Title: Proteins in tissue of the knobby brain coral Pseudodiploria clivosa from Florida reefs (rows 1–179 of 716)

Fragments of Pseudodiploria clivosa from the Florida Keys were processed by brushing and sonicating the tissue off the skeleton in detergent, so the extract covers the coral host together with its algal symbionts and microbes. Healthy colonies and colonies affected by stony coral tissue loss disease are pooled. Peptides were assigned using protein sequences of other corals, Symbiodinium and a metagenome from the samples.

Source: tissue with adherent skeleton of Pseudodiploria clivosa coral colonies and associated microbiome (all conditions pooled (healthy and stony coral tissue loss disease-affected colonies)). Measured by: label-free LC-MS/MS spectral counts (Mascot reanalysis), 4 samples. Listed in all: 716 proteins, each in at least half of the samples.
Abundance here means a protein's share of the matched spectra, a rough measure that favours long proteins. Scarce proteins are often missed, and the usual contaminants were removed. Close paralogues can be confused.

  PMEA_00020439, Spectrin alpha chain from Pocillopora meandrina [3.3%]
  PLOB_00035837, Actin from Porites lobata [2.7%]
  A0A2B4SNI6, Tubulin beta chain from Stylophora pistillata [1.9%]
  AWC38_SpisGene10873, Histone H4 from Stylophora pistillata [1.8%]
  PMEA_00002586, Clathrin heavy chain from Pocillopora meandrina [1.4%]
  AWC38_SpisGene5058, Myosin heavy chain, striated muscle from Stylophora pistillata [1.4%]
  PMEA_00015541, Tubulin alpha chain from Pocillopora meandrina [1.2%]
  P5673_011710, ATP synthase subunit beta from Acropora cervicornis [1.2%]
  Flna, Filamin-A from Stylophora pistillata [1.1%]
  A0A2B4T1C4, ATP synthase subunit alpha from Stylophora pistillata [1%]
  PMEA_00016023, EF-hand domain-containing protein from Pocillopora meandrina [0.99%]
  PEVE_00012132, phosphoenolpyruvate carboxykinase (GTP) from Porites evermanni [0.97%]
  hsp90a.1, Heat shock protein HSP 90-alpha 1 from Stylophora pistillata [0.88%]
  Dync1h1, Dynein heavy chain, cytoplasmic from Stylophora pistillata [0.86%]
  P5673_003394, Protein disulfide-isomerase from Acropora cervicornis [0.82%]
  Hsp90b1, Endoplasmin from Stylophora pistillata [0.79%]
  A0A9W9ZMD0, Ras- protein Rab-1A from Desmophyllum pertusum [0.75%]
  PMEA_00014507, Spectrin beta chain from Pocillopora meandrina [0.74%]
  A0AAU9X4Y2, ZP domain-containing protein from Pocillopora meandrina [0.65%]
  P5673_009254, Sodium/potassium-transporting ATPase subunit alpha from Acropora cervicornis [0.65%]
  P5673_032104, vesicle-fusing ATPase from Acropora cervicornis [0.6%]
  MGAL_10B092169A, Actin from Mytilus galloprovincialis [0.57%]
  ACTN1, Alpha-actinin-1 from Stylophora pistillata [0.55%]
  AP1B1, AP complex subunit beta from Stylophora pistillata [0.54%]
  P5673_021639, Enolase from Acropora cervicornis [0.54%]
  PMEA_00026380, Uncharacterized protein from Pocillopora meandrina [0.49%]
  PMEA_00021912, Sorting nexin-2 from Pocillopora meandrina [0.47%]
  AWC38_SpisGene1473, Uncharacterized protein from Stylophora pistillata [0.47%]
  IDH2, Isocitrate dehydrogenase from Desmophyllum pertusum [0.44%]
  P5673_016086, Calpain-9 from Acropora cervicornis [0.44%]
  TLN1, Talin-1 from Stylophora pistillata [0.44%]
  PLOB_00048033, Uncharacterized protein from Porites lobata [0.42%]
  PEVE_00043990, ADP-ribosylation factor from Porites evermanni [0.42%]
  A0AAD9QPL0, Ras-related protein Rab-11A from Acropora cervicornis [0.42%]
  PLOB_00026455, H15 domain-containing protein from Porites lobata [0.42%]
  PMEA_00009509, C2 domain-containing protein from Pocillopora meandrina [0.4%]
  PMEA_00015272, Calreticulin from Pocillopora meandrina [0.39%]
  A0A2B4SIK4, Ras-like protein RAS2 from Stylophora pistillata [0.39%]
  GDI1, Rab GDP dissociation inhibitor from Stylophora pistillata [0.39%]
  PMEA_00026193, Uncharacterized protein from Pocillopora meandrina [0.38%]
  CROCC, Rootletin from Stylophora pistillata [0.37%]
  RAB2, Ras-related protein Rab-2 from Stylophora pistillata [0.37%]
  A0ABN8LFA5, Glutamate dehydrogenase from Porites evermanni [0.37%]
  LOC118404505, Elongation factor 1-alpha from Branchiostoma floridae [0.36%]
  PMEA_00019401, small monomeric GTPase from Pocillopora meandrina [0.35%]
  PMEA_00000730, Aspartate aminotransferase from Pocillopora meandrina [0.34%]
  PLOB_00031356, Catalase from Porites lobata [0.34%]
  VHAA, H(+)-transporting two-sector ATPase from Stylophora pistillata [0.34%]
  MACF1, Microtubule-actin cross-linking factor 1, isoforms 1/2/3/5 from Stylophora pistillata [0.33%]
  PMEA_00024759, Propionyl-CoA carboxylase beta chain, mitochondrial from Pocillopora meandrina [0.33%]
  A0A2B4S2E1, 40S ribosomal protein S3 from Stylophora pistillata [0.32%]
  P5673_007829, Elongation factor 2 from Acropora cervicornis [0.32%]
  PEVE_00033645, Fructose-bisphosphate aldolase from Porites evermanni [0.3%]
  PEVE_00038364, Coatomer subunit alpha from Porites evermanni [0.3%]
  A0A2B4RY17, Guanine nucleotide-binding protein G(s) subunit alpha from Stylophora pistillata [0.3%]
  A0A2B4SN84, Citrate synthase from Stylophora pistillata [0.29%]
  A0A2B4SKV8, 60 kDa heat shock protein, mitochondrial from Stylophora pistillata [0.29%]
  crt, 3-hydroxybutyryl-CoA dehydratase from Stylophora pistillata [0.29%]
  A0A2B4RPG0, cAMP-dependent protein kinase type I-alpha regulatory subunit from Stylophora pistillata [0.29%]
  A0A2B4RTU5, Failed axon connections-like from Stylophora pistillata [0.28%]
  PMEA_00025692, Uncharacterized protein from Pocillopora meandrina [0.28%]
  PMEA_00010932, Heat shock protein 70 from Pocillopora meandrina [0.28%]
  A0A2B4R8X2, RNA helicase from Stylophora pistillata [0.28%]
  PMEA_00019409, Alpha-1,4 glucan phosphorylase from Pocillopora meandrina [0.28%]
  Actr3, Actin-related protein 3 from Stylophora pistillata [0.26%]
  RpS18, Small ribosomal subunit protein uS13 from Desmophyllum pertusum [0.26%]
  ruvbl2, RuvB-like helicase from Stylophora pistillata [0.26%]
  PMEA_00010499, Aldehyde dehydrogenase domain-containing protein from Pocillopora meandrina [0.26%]
  PMEA_00007414, Vinculin from Pocillopora meandrina [0.25%]
  PLOB_00039705, Urease from Porites lobata [0.25%]
  PMEA_00026719, small monomeric GTPase from Pocillopora meandrina [0.25%]
  CAP1, Adenylyl cyclase-associated protein from Stylophora pistillata [0.25%]
  pdi-2, Protein disulfide-isomerase from Stylophora pistillata [0.24%]
  Act87E, Actin-87E from Drosophila melanogaster [0.24%]
  PMEA_00033889, Aminopeptidase from Pocillopora meandrina [0.24%]
  PMEA_00034868, Serine/threonine-protein phosphatase from Pocillopora meandrina [0.24%]
  ahcy-b, Adenosylhomocysteinase from Stylophora pistillata [0.23%]
  A0A9W9YNU3, Ras-related protein Rab-14 from Desmophyllum pertusum [0.23%]
  A0A2B4RB66, 60S acidic ribosomal protein P0 from Stylophora pistillata [0.23%]
  IARS, Isoleucine--tRNA ligase, cytoplasmic from Stylophora pistillata [0.23%]
  Rpl23a, 60S ribosomal protein L23a from Stylophora pistillata [0.22%]
  RPS4, 40S ribosomal protein S4 from Desmophyllum pertusum [0.22%]
  PMEA_00009218, ENTH domain-containing protein from Pocillopora meandrina [0.22%]
  AP1M1, AP-1 complex subunit mu-1 from Stylophora pistillata [0.22%]
  PMEA_00015967, Beta'-coat protein from Pocillopora meandrina [0.22%]
  PEVE_00023810, Dolichyl-diphosphooligosaccharide--protein glycosyltransferase subunit STT3A from Porites evermanni [0.22%]
  copg2, Coatomer subunit gamma from Stylophora pistillata [0.22%]
  P5673_020134, Dolichyl-diphosphooligosaccharide--protein glycosyltransferase 48 kDa subunit from Acropora cervicornis [0.22%]
  Snx6, Sorting nexin from Stylophora pistillata [0.21%]
  PEVE_00019963, 26S proteasome regulatory subunit 7 from Porites evermanni [0.21%]
  A0A2B4S625, 6-phosphogluconate dehydrogenase, decarboxylating from Stylophora pistillata [0.21%]
  PRDX1, thioredoxin-dependent peroxiredoxin from Stylophora pistillata [0.21%]
  PMEA_00029085, Proteasome subunit alpha type from Pocillopora meandrina [0.21%]
  PMEA_00008696, FERM domain-containing protein from Pocillopora meandrina [0.21%]
  PEVE_00013130, creatine kinase from Porites evermanni [0.21%]
  PTPN11, protein-tyrosine-phosphatase from Stylophora pistillata [0.21%]
  PSMB8, Proteasome subunit beta from Stylophora pistillata [0.21%]
  A0A2B4S1W5, 40S ribosomal protein S14 from Stylophora pistillata [0.21%]
  trove2, 60 kDa SS-A/Ro ribonucleoprotein from Stylophora pistillata [0.21%]
  PMEA_00019662, TATA-binding protein interacting (TIP20) domain-containing protein from Pocillopora meandrina [0.21%]
  Rab3, Ras-related protein Rab-3 from Stylophora pistillata [0.21%]
  A0A2B4RKT5, Actin-related protein 2-B from Stylophora pistillata [0.2%]
  PLOB_00039822, Triosephosphate isomerase from Porites lobata [0.2%]
  A0ABN8PDF6, EF-hand domain-containing protein from Porites lobata [0.2%]
  A0ABN8MZN1, Succinate dehydrogenase [ubiquinone] iron-sulfur subunit, mitochondrial from Porites lobata [0.2%]
  A0ABN8MD88, AAA+ ATPase domain-containing protein from Porites evermanni [0.2%]
  A0A2B4SWD0, Proteasome subunit alpha type from Stylophora pistillata [0.2%]
  P5673_016859, Myosin regulatory light polypeptide 9 from Acropora cervicornis [0.2%]
  A0AAD9VHI8, Pre-mRNA-processing-splicing factor 8 from Acropora cervicornis [0.19%]
  IQGAP1, Ras GTPase-activating-like protein IQGAP1 from Stylophora pistillata [0.19%]
  A0A2B4SWT8, small monomeric GTPase from Stylophora pistillata [0.18%]
  PMEA_00006612, GTP:AMP phosphotransferase, mitochondrial from Pocillopora meandrina [0.18%]
  P5673_019148, Chaperone protein DnaK from Acropora cervicornis [0.18%]
  PMEA_00033027, ADP/ATP translocase from Pocillopora meandrina [0.18%]
  P5673_002380, T-complex protein 1 subunit eta from Acropora cervicornis [0.18%]
  A0A9W9ZYW9, FERM domain-containing protein from Desmophyllum pertusum [0.18%]
  A0ABN8PNA4, Catalase from Porites lobata [0.18%]
  PMEA_00004820, 10-formyltetrahydrofolate dehydrogenase from Pocillopora meandrina [0.18%]
  VHA55, Vacuolar proton pump subunit B from Stylophora pistillata [0.18%]
  PMEA_00015799, C-1-tetrahydrofolate synthase, cytoplasmic from Pocillopora meandrina [0.18%]
  PMEA_00028990, Alanine--tRNA ligase from Pocillopora meandrina [0.18%]
  PMEA_00033299, serine--tRNA ligase from Pocillopora meandrina [0.18%]
  LMNB1, Lamin-B1 from Stylophora pistillata [0.17%]
  PEVE_00039202, Spectrin beta chain from Porites evermanni [0.17%]
  PMEA_00020687, Succinate dehydrogenase [ubiquinone] flavoprotein subunit, mitochondrial from Pocillopora meandrina [0.17%]
  Gnaq, Guanine nucleotide-binding protein subunit alpha from Stylophora pistillata [0.17%]
  ASNS, Asparagine synthetase [glutamine-hydrolyzing] from Stylophora pistillata [0.17%]
  eef1a, Elongation factor 1-alpha from Stylophora pistillata [0.17%]
  tmsb4, Thymosin beta-4 from Stylophora pistillata [0.17%]
  PMEA_00033197, Aldehyde dehydrogenase domain-containing protein from Pocillopora meandrina [0.17%]
  PMEA_00027465, Glucose-6-phosphate isomerase from Pocillopora meandrina [0.17%]
  P5673_030864, Phosphate carrier protein from Acropora cervicornis [0.17%]
  PMEA_00034913, Coatomer subunit beta from Pocillopora meandrina [0.17%]
  A0A2B4S4B1, 14-3-3 protein-like from Stylophora pistillata [0.17%]
  PLOB_00026159, Histidine kinase/HSP90-like ATPase domain-containing protein from Porites lobata [0.16%]
  PMEA_00005683, Phosphoglycerate kinase from Pocillopora meandrina [0.16%]
  RPL6, Large ribosomal subunit protein eL6 from Desmophyllum pertusum [0.16%]
  mls, malate synthase from Stylophora pistillata [0.16%]
  Prdx4, thioredoxin-dependent peroxiredoxin from Stylophora pistillata [0.16%]
  PMEA_00016865, Mitochondrial 2-oxoglutarate/malate carrier protein from Pocillopora meandrina [0.16%]
  PMEA_00007147, UDP-N-acetylglucosamine diphosphorylase from Pocillopora meandrina [0.16%]
  P5673_013448, ADP/ATP translocase from Acropora cervicornis [0.16%]
  Phgdh, D-3-phosphoglycerate dehydrogenase from Stylophora pistillata [0.16%]
  AWC38_SpisGene18195, Bifunctional 3'-phosphoadenosine 5'-phosphosulfate synthase from Stylophora pistillata [0.16%]
  PMEA_00021713, PH domain-containing protein from Pocillopora meandrina [0.16%]
  A0A2B4S4W6, Catenin beta from Stylophora pistillata [0.16%]
  ran, GTP-binding nuclear protein from Stylophora pistillata [0.16%]
  PRKG1, cGMP-dependent protein kinase from Desmophyllum pertusum [0.15%]
  PMEA_00001013, Vacuolar protein sorting-associated protein 35 from Pocillopora meandrina [0.15%]
  RPS2, Small ribosomal subunit protein uS5 from Desmophyllum pertusum [0.15%]
  DPYS, dihydropyrimidinase from Stylophora pistillata [0.15%]
  PLOB_00011627, T-complex protein 1 subunit alpha from Porites lobata [0.15%]
  A0A2B4SLE3, Proteasome subunit alpha type from Stylophora pistillata [0.15%]
  HADHB, Trifunctional enzyme subunit beta, mitochondrial from Stylophora pistillata [0.15%]
  yobN, Putative L-amino-acid oxidase YobN from Stylophora pistillata [0.15%]
  P5673_001641, T-complex protein 1 subunit beta from Acropora cervicornis [0.15%]
  PEVE_00018569, fructose-bisphosphatase from Porites evermanni [0.15%]
  Sptan1, Spectrin alpha chain, non-erythrocytic 1 from Stylophora pistillata [0.15%]
  PMEA_00003617, Ras-related protein Rab-23 from Pocillopora meandrina [0.15%]
  CCT6A, T-complex protein 1 subunit zeta from Desmophyllum pertusum [0.15%]
  MDH2, Malate dehydrogenase from Desmophyllum pertusum [0.15%]
  TKT, Transketolase from Stylophora pistillata [0.15%]
  A0AAD9QLL2, small monomeric GTPase from Acropora cervicornis [0.15%]
  Tars, threonine--tRNA ligase from Stylophora pistillata [0.15%]
  cct4, T-complex protein 1 subunit delta from Stylophora pistillata [0.14%]
  P5673_020612, Actin-3 from Acropora cervicornis [0.14%]
  AWC38_SpisGene2885, Tubulin beta chain from Stylophora pistillata [0.14%]
  PMEA_00008409, Coatomer subunit delta from Pocillopora meandrina [0.14%]
  PMEA_00012605, Aspartate--tRNA ligase, cytoplasmic from Pocillopora meandrina [0.14%]
  PRDX6_1, Peroxiredoxin-6 from Desmophyllum pertusum [0.14%]
  A0ABN8MS47, Sorting nexin-3 from Porites lobata [0.14%]
  PMEA_00012634, EF-hand domain-containing protein from Pocillopora meandrina [0.13%]
  Add1, Alpha-adducin from Stylophora pistillata [0.13%]
  Eftud2, 116 kDa U5 small nuclear ribonucleoprotein component from Stylophora pistillata [0.13%]
  CCT8, T-complex protein 1 subunit theta from Stylophora pistillata [0.13%]
  A0A9W9ZQQ4, Myosin regulatory light polypeptide 9 from Desmophyllum pertusum [0.13%]
  OS493_011726, C2 domain-containing protein from Desmophyllum pertusum [0.13%]
  PMEA_00025624, AP-2 complex subunit alpha from Pocillopora meandrina [0.13%]
  OS493_033526, 5-oxoprolinase from Desmophyllum pertusum [0.13%]

Cytoskeletal proteins dominate, with spectrin alpha chain, actin, beta-tubulin and filamin near the top alongside histone H4 and muscle-type myosin heavy chain. Rootletin, a component of ciliary rootlets, ranks fairly high, consistent with the ciliated epithelia of coral polyps. Names refer to homologues in related coral genomes.